# Neurospora crassa NCU09116 Aromatic aminotransferase Aro8 [V5IRM1]

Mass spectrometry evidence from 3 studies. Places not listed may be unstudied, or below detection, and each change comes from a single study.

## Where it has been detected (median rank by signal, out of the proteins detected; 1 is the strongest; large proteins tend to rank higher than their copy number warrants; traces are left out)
- cultured cells: no. 500 of 3200 (2 studies, 380 to 620)
- mycelium: no. 680 of 3600 (1 study)
- conidia: no. 1300 of 3600 (1 study)